## Paracoccidioides brasiliensis Proteasome component PUP2 (PADG_03192) [C1G7N7]

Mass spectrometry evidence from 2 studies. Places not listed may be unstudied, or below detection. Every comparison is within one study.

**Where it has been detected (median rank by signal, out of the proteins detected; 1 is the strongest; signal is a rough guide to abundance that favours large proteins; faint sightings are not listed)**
- yeast cells [#360 of 1200 (1 study)]
- cultured cells [#640 of 1800 (1 study)]

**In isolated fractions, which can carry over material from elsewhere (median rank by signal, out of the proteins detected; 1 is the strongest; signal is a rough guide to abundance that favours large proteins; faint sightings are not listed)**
- cultured cells, extracellular vesicles [#66 of 660 (1 study)]